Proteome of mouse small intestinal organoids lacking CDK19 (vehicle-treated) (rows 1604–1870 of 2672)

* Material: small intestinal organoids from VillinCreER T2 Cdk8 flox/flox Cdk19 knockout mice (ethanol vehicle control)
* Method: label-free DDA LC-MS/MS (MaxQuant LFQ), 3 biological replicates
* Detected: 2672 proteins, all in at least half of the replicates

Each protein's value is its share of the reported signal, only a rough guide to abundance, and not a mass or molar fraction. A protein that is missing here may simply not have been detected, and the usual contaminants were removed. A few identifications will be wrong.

Smap (Small acidic protein): 41 ppm; Dynlrb1 (Dynein light chain roadblock-type 1): 41 ppm; Vps29 (Vacuolar protein sorting-associated protein 29): 41 ppm; Rps6ka3 (Ribosomal protein S6 kinase alpha-3): 41 ppm; Mpc2 (Mitochondrial pyruvate carrier 2): 41 ppm; Uap1l1 (UDP-N-acetylhexosamine pyrophosphorylase-like protein 1): 41 ppm; Ap1g2 (AP-1 complex subunit gamma-like 2): 41 ppm; Col4a2 (Collagen alpha-2(IV) chain): 41 ppm; St3gal4 (CMP-N-acetylneuraminate-beta-galactosamide-alpha-2,3-sialyltransferase 4): 41 ppm; Nup54 (Nuclear pore complex protein Nup54): 41 ppm; Pttg1ip (Pituitary tumor-transforming gene 1 protein-interacting protein): 41 ppm; Cyp2j6 (Cytochrome P450 2J6): 41 ppm; Treh (Trehalase): 41 ppm; Cops4 (COP9 signalosome complex subunit 4): 41 ppm; Tradd (Tumor necrosis factor receptor type 1-associated DEATH domain protein): 41 ppm; Entpd5 (Ectonucleoside triphosphate diphosphohydrolase 5): 40 ppm; Pcnp (PEST proteolytic signal-containing nuclear protein): 40 ppm.
Denr (Density-regulated protein): 40 ppm; Wdr43 (WD repeat-containing protein 43): 40 ppm; Ptgfrn (Prostaglandin F2 receptor negative regulator): 40 ppm; Prpf31 (U4/U6 small nuclear ribonucleoprotein Prp31): 40 ppm; Pfdn5 (Prefoldin subunit 5): 40 ppm; Spag7 (Sperm-associated antigen 7): 40 ppm; Ebp (3-beta-hydroxysteroid-Delta(8),Delta(7)-isomerase): 40 ppm; Gtf2i (General transcription factor II-I): 40 ppm; Naa10/Naa11 (N-alpha-acetyltransferase 10): 40 ppm; Acsl1 (Long-chain-fatty-acid--CoA ligase 1): 40 ppm; Cnnm4 (Metal transporter CNNM4): 39 ppm; Pym1 (Partner of Y14 and mago): 39 ppm; Acox2 (Peroxisomal acyl-coenzyme A oxidase 2): 39 ppm; Gstm2 (Glutathione S-transferase Mu 2): 39 ppm; Isoc1 (Isochorismatase domain-containing protein 1): 39 ppm; Ddx42 (ATP-dependent RNA helicase DDX42): 39 ppm; Scarb2 (Lysosome membrane protein 2): 39 ppm.
Gclc (Glutamate--cysteine ligase catalytic subunit): 39 ppm; Pdcd10 (Programmed cell death protein 10): 39 ppm; Baz1b (Tyrosine-protein kinase BAZ1B): 39 ppm; Slc25a15 (Mitochondrial ornithine transporter 1): 39 ppm; Zranb2 (Zinc finger Ran-binding domain-containing protein 2): 39 ppm; Nectin2 (Nectin-2): 39 ppm; Tomm20 (Mitochondrial import receptor subunit TOM20 homolog): 39 ppm; Hexa (Beta-hexosaminidase subunit alpha): 39 ppm; Niban2 (Protein Niban 2): 39 ppm; Lamtor5 (Ragulator complex protein LAMTOR5): 39 ppm; Cyp2c55 (Cytochrome P450 2C55): 38 ppm; Cldn7 (Claudin-7): 38 ppm; Snx6 (Sorting nexin-6): 38 ppm; Anxa1 (Annexin A1): 38 ppm; Gatad2b (Transcriptional repressor p66-beta): 38 ppm; Fip1l1 (Pre-mRNA 3'-end-processing factor FIP1): 38 ppm; Lsr (Lipolysis-stimulated lipoprotein receptor): 38 ppm.
Znf326 (DBIRD complex subunit ZNF326): 38 ppm; Ctsc (Dipeptidyl peptidase 1): 38 ppm; Rpa3 (Replication protein A 14 kDa subunit): 38 ppm; Srpk1 (SRSF protein kinase 1): 38 ppm; Ca13 (Carbonic anhydrase 13): 38 ppm; Xab2 (Pre-mRNA-splicing factor SYF1): 38 ppm, found in 2 of 3; Coa7 (Cytochrome c oxidase assembly factor 7): 38 ppm; Noc3l (Nucleolar complex protein 3 homolog): 38 ppm; Grsf1 (G-rich sequence factor 1): 38 ppm; Ap1g1 (AP-1 complex subunit gamma-1): 38 ppm; Ciapin1 (Anamorsin): 38 ppm; Carmil1 (F-actin-uncapping protein LRRC16A): 38 ppm; Lsm4 (U6 snRNA-associated Sm-like protein LSm4): 37 ppm; Wbp11 (WW domain-binding protein 11): 37 ppm; Srprb (Signal recognition particle receptor subunit beta): 37 ppm; Ctsa (Lysosomal protective protein): 37 ppm; Cops8 (COP9 signalosome complex subunit 8): 37 ppm.
Sf3b4 (Splicing factor 3B subunit 4): 37 ppm; Zyx (Zyxin): 37 ppm; Baiap2l2 (BAR/IMD domain-containing adapter protein 2-like 2): 37 ppm; Luc7l (Putative RNA-binding protein Luc7-like 1): 37 ppm; Rfc2 (Replication factor C subunit 2): 37 ppm; Ndrg3 (Protein NDRG3): 37 ppm; Yme1l1 (ATP-dependent zinc metalloprotease YME1L1): 37 ppm; Kiaa0319l (Dyslexia-associated protein KIAA0319-like protein): 37 ppm; Gigyf2 (GRB10-interacting GYF protein 2): 37 ppm; Kras (GTPase KRas): 37 ppm; Pspc1 (Paraspeckle component 1): 37 ppm; Snrpb/Snrpn (Small nuclear ribonucleoprotein-associated protein B): 37 ppm; Dnajc9 (DnaJ homolog subfamily C member 9): 37 ppm; Rfc4 (Replication factor C subunit 4): 37 ppm; Pin1 (Peptidyl-prolyl cis-trans isomerase NIMA-interacting 1): 37 ppm; Hdac2 (Histone deacetylase 2): 37 ppm; Ppp1r8 (Nuclear inhibitor of protein phosphatase 1): 37 ppm.
Ncapd2 (Condensin complex subunit 1): 37 ppm; Itga3 (Integrin alpha-3): 37 ppm; Ggact (Gamma-glutamylaminecyclotransferase): 37 ppm; Magoh/Magohb (Protein mago nashi homolog): 36 ppm; Reg3g (Regenerating islet-derived protein 3-gamma): 36 ppm; Edf1 (Endothelial differentiation-related factor 1): 36 ppm; Pmpcb (Mitochondrial-processing peptidase subunit beta): 36 ppm; Atp5f1e (ATP synthase F(1) complex subunit epsilon, mitochondrial): 36 ppm; Aldh6a1 (Methylmalonate-semialdehyde/malonate-semialdehyde dehydrogenase [acylating], mitochondrial): 36 ppm; Apmap (Adipocyte plasma membrane-associated protein): 36 ppm; Scamp1 (Secretory carrier-associated membrane protein 1): 36 ppm; Comtd1 (Catechol O-methyltransferase domain-containing protein 1): 36 ppm; Dnph1 (5-hydroxymethyl-dUMP N-hydrolase): 36 ppm; Grb2 (Growth factor receptor-bound protein 2): 36 ppm; Clns1a (Methylosome subunit pICln): 36 ppm; Smarcd2 (SWI/SNF-related matrix-associated actin-dependent regulator of chromatin subfamily D member 2): 36 ppm; Snrpb2 (U2 small nuclear ribonucleoprotein B''): 36 ppm.
Actr1b (Beta-centractin): 36 ppm; Pafah1b2 (Platelet-activating factor acetylhydrolase IB subunit alpha2): 36 ppm; Wapl (Wings apart-like protein homolog): 36 ppm; Col4a1 (Collagen alpha-1(IV) chain): 36 ppm; Dap3 (Small ribosomal subunit protein mS29): 36 ppm; Pex19 (Peroxisomal biogenesis factor 19): 35 ppm; Echdc2 (Enoyl-CoA hydratase domain-containing protein 2, mitochondrial): 35 ppm; Prkaca (cAMP-dependent protein kinase catalytic subunit alpha): 35 ppm; Ubr4 (E3 ubiquitin-protein ligase UBR4): 35 ppm; Bola2 (BolA-like protein 2): 35 ppm; Naa15 (N-alpha-acetyltransferase 15, NatA auxiliary subunit): 35 ppm; Fads1 (Acyl-CoA (8-3)-desaturase): 35 ppm; Anxa5 (Annexin A5): 35 ppm; Acad11 (Acyl-CoA dehydrogenase family member 11): 35 ppm; Pgap1 (GPI inositol-deacylase): 35 ppm; Atp6v1h (V-type proton ATPase subunit H): 35 ppm; Mfap1b/Mfap1a (Microfibrillar-associated protein 1B): 35 ppm.
Bcas2 (Pre-mRNA-splicing factor SPF27): 35 ppm; Ndufs7 (NADH dehydrogenase [ubiquinone] iron-sulfur protein 7, mitochondrial): 35 ppm; Nxf1 (Nuclear RNA export factor 1): 35 ppm; Pfdn6 (Prefoldin subunit 6): 35 ppm; Rab5a (Ras-related protein Rab-5A): 35 ppm; Diaph1 (Protein diaphanous homolog 1): 34 ppm; Mccc2 (Methylcrotonoyl-CoA carboxylase beta chain, mitochondrial): 34 ppm; Mrps30 (Large ribosomal subunit protein mL65): 34 ppm; Mtx1 (Metaxin-1): 34 ppm; Mrps23 (Small ribosomal subunit protein mS23): 34 ppm; Rab21 (Ras-related protein Rab-21): 34 ppm; Ppp1r12a (Protein phosphatase 1 regulatory subunit 12A): 34 ppm; Atp6v1c1 (V-type proton ATPase subunit C 1): 34 ppm; Coro7 (Coronin-7): 34 ppm; Mavs (Mitochondrial antiviral-signaling protein): 34 ppm; Tlr13 (Toll-like receptor 13): 34 ppm; Cyfip1/Cyfip2 (Cytoplasmic FMR1-interacting protein 1): 34 ppm.
Sptlc1 (Serine palmitoyltransferase 1): 34 ppm; Rpa2 (Replication protein A 32 kDa subunit): 33 ppm; App (Amyloid-beta precursor protein): 33 ppm; Rpl22l1 (Ribosomal protein eL22-like 1): 33 ppm; Scfd1 (Sec1 family domain-containing protein 1): 33 ppm; L1cam (Neural cell adhesion molecule L1): 33 ppm; Ocln (Occludin): 33 ppm; Ctbp1 (C-terminal-binding protein 1): 33 ppm; Acbd3 (Golgi resident protein GCP60): 33 ppm; Vps26a (Vacuolar protein sorting-associated protein 26A): 33 ppm; Urod (Uroporphyrinogen decarboxylase): 33 ppm; Mrpl46 (Large ribosomal subunit protein mL46): 33 ppm; Rpa1 (Replication protein A 70 kDa DNA-binding subunit): 33 ppm; Hibch (3-hydroxyisobutyryl-CoA hydrolase, mitochondrial): 33 ppm; Rrm1 (Ribonucleoside-diphosphate reductase large subunit): 33 ppm; Preb (Guanine nucleotide-exchange factor SEC12): 32 ppm; Vps28 (Vacuolar protein sorting-associated protein 28 homolog): 32 ppm.
Ptges2 (Prostaglandin E synthase 2): 32 ppm; Lsm5 (U6 snRNA-associated Sm-like protein LSm5): 32 ppm; Erbin (Erbin): 32 ppm; Crk (Adapter molecule crk): 32 ppm; Rbm27 (RNA-binding protein 27): 32 ppm; Pdss1 (All trans-polyprenyl-diphosphate synthase PDSS1): 32 ppm; Cops7a (COP9 signalosome complex subunit 7a): 32 ppm; Usp10 (Ubiquitin carboxyl-terminal hydrolase 10): 32 ppm; Ptcd3 (Small ribosomal subunit protein mS39): 32 ppm; Sdsl (Serine dehydratase-like): 32 ppm; Map2k2 (Dual specificity mitogen-activated protein kinase kinase 2): 32 ppm; Mtx2 (Metaxin-2): 32 ppm; Gstp2 (Glutathione S-transferase P 2): 32 ppm; Timm50 (Mitochondrial import inner membrane translocase subunit TIM50): 32 ppm; Ddx18 (ATP-dependent RNA helicase DDX18): 32 ppm; Tjp3 (Tight junction protein ZO-3): 31 ppm; Adgrg7 (Adhesion G-protein coupled receptor G7): 31 ppm.
Usp15 (Ubiquitin carboxyl-terminal hydrolase 15): 31 ppm; Lamp2 (Lysosome-associated membrane glycoprotein 2): 31 ppm; S100a14 (Protein S100-A14): 31 ppm; Ptgr2 (Prostaglandin reductase 2): 31 ppm; Igf2bp2 (Insulin-like growth factor 2 mRNA-binding protein 2): 31 ppm; Rhog (Rho-related GTP-binding protein RhoG): 31 ppm; Skic8 (Superkiller complex protein 8): 31 ppm; Cr1l (Complement component receptor 1-like protein): 31 ppm; Dgat1 (Diacylglycerol O-acyltransferase 1): 31 ppm; Ipo9 (Importin-9): 31 ppm; Bphl (Serine hydrolase BPHL): 31 ppm; Smpd3 (Sphingomyelin phosphodiesterase 3): 31 ppm; Tial1 (Nucleolysin TIAR): 30 ppm; Tmem165 (Putative divalent cation/proton antiporter TMEM165): 30 ppm; Clybl (Citramalyl-CoA lyase, mitochondrial): 30 ppm; Pura (Transcriptional activator protein Pur-alpha): 30 ppm; Rbm17 (Splicing factor 45): 30 ppm.
Mrpl49 (Large ribosomal subunit protein mL49): 30 ppm; Q9D937 (Uncharacterized protein C11orf98 homolog): 30 ppm; Lsm3 (U6 snRNA-associated Sm-like protein LSm3): 30 ppm; Pigs (GPI-anchor transamidase component PIGS): 30 ppm; Pafah1b1 (Platelet-activating factor acetylhydrolase IB subunit beta): 30 ppm; Faf2 (FAS-associated factor 2): 30 ppm; Cuta (Protein CutA): 30 ppm; Cd82 (CD82 antigen): 30 ppm, found in 2 of 3; Gpd1l (Glycerol-3-phosphate dehydrogenase 1-like protein): 30 ppm, found in 2 of 3; Plekha6 (Pleckstrin homology domain-containing family A member 6): 30 ppm; Ubqln4 (Ubiquilin-4): 30 ppm; Sdc4 (Syndecan-4): 30 ppm; Lzic (Protein LZIC): 30 ppm; Cdk1 (Cyclin-dependent kinase 1): 30 ppm; Fam98b (Protein FAM98B): 30 ppm; Ppp1r2 (Protein phosphatase inhibitor 2): 30 ppm; Chmp5 (Charged multivesicular body protein 5): 30 ppm.
Larp4b (La-related protein 4B): 30 ppm; Hmbs (Porphobilinogen deaminase): 30 ppm; Gnaq (Guanine nucleotide-binding protein G(q) subunit alpha): 30 ppm; Iah1 (Isoamyl acetate-hydrolyzing esterase 1 homolog): 29 ppm; Cisd3 (CDGSH iron-sulfur domain-containing protein 3, mitochondrial): 29 ppm; Ndufv3 (NADH dehydrogenase [ubiquinone] flavoprotein 3, mitochondrial): 29 ppm; Pdxk (Pyridoxal kinase): 29 ppm; Adi1 (Acireductone dioxygenase): 29 ppm; Ppp1r14b (Protein phosphatase 1 regulatory subunit 14B): 29 ppm; Cox20 (Cytochrome c oxidase assembly protein COX20, mitochondrial): 29 ppm; Usp7 (Ubiquitin carboxyl-terminal hydrolase 7): 29 ppm; Cask (Peripheral plasma membrane protein CASK): 29 ppm; Hpcal1 (Hippocalcin-like protein 1): 29 ppm; Gcsh (Glycine cleavage system H protein, mitochondrial): 29 ppm; Dnajc5 (DnaJ homolog subfamily C member 5): 29 ppm; Aadac (Arylacetamide deacetylase): 29 ppm; Fv4 (MLV-related proviral Env polyprotein): 29 ppm.
Cpt1a (Carnitine O-palmitoyltransferase 1, liver isoform): 29 ppm; Slirp (SRA stem-loop-interacting RNA-binding protein, mitochondrial): 29 ppm; Msh2 (DNA mismatch repair protein Msh2): 29 ppm; Ilvbl (2-hydroxyacyl-CoA lyase 2): 29 ppm; Pnpt1 (Polyribonucleotide nucleotidyltransferase 1, mitochondrial): 29 ppm; Pkp3 (Plakophilin-3): 29 ppm; Gnl3 (Guanine nucleotide-binding protein-like 3): 29 ppm; Cops5 (COP9 signalosome complex subunit 5): 29 ppm; Gsdmd (Gasdermin-D): 29 ppm; Exosc7 (Exosome complex exonuclease RRP42): 29 ppm; Drap1 (Dr1-associated corepressor): 29 ppm; Zc3h11a (Zinc finger CCCH domain-containing protein 11A): 29 ppm; Ppm1b (Protein phosphatase 1B): 29 ppm; Ndufb6 (NADH dehydrogenase [ubiquinone] 1 beta subcomplex subunit 6): 29 ppm; Pbld2/Pbld1 (Phenazine biosynthesis-like domain-containing protein 2): 29 ppm; Cdk11b (Cyclin-dependent kinase 11B): 29 ppm; Ripk3 (Receptor-interacting serine/threonine-protein kinase 3): 29 ppm.
Mrpl9 (Large ribosomal subunit protein bL9m): 29 ppm; Get3 (ATPase GET3): 28 ppm; Tmem205 (Transmembrane protein 205): 28 ppm; Vta1 (Vacuolar protein sorting-associated protein VTA1 homolog): 28 ppm; Uhrf1 (E3 ubiquitin-protein ligase UHRF1): 28 ppm; Prkab1 (5'-AMP-activated protein kinase subunit beta-1): 28 ppm; Atp6v1f (V-type proton ATPase subunit F): 28 ppm; Cert1 (Ceramide transfer protein): 28 ppm; Hsd17b7 (3-keto-steroid reductase/17-beta-hydroxysteroid dehydrogenase 7): 28 ppm; Pex14 (Peroxisomal membrane protein PEX14): 28 ppm; Polr2b (DNA-directed RNA polymerase II subunit RPB2): 28 ppm; Irf6 (Interferon regulatory factor 6): 28 ppm; Bcat2 (Branched-chain-amino-acid aminotransferase, mitochondrial): 28 ppm; Bak1 (Bcl-2 homologous antagonist/killer): 28 ppm; Rbm15 (RNA-binding protein 15): 28 ppm; Polr2c (DNA-directed RNA polymerase II subunit RPB3): 28 ppm; Pxn (Paxillin): 27 ppm.
Smu1 (WD40 repeat-containing protein SMU1): 27 ppm; Man2b1 (Lysosomal alpha-mannosidase): 27 ppm; Txlna (Alpha-taxilin): 27 ppm; Polr2a (DNA-directed RNA polymerase II subunit RPB1): 27 ppm; Ndufa6 (NADH dehydrogenase [ubiquinone] 1 alpha subcomplex subunit 6): 27 ppm; Cdk5rap3 (CDK5 regulatory subunit-associated protein 3): 27 ppm; Eps15 (Epidermal growth factor receptor substrate 15): 27 ppm; Rbm4/Rbm4b (RNA-binding protein 4): 27 ppm; Adrm1 (Proteasomal ubiquitin receptor ADRM1): 27 ppm; Ctps1 (CTP synthase 1): 27 ppm; Sec23ip (SEC23-interacting protein): 27 ppm; Ckap5 (Cytoskeleton-associated protein 5): 27 ppm.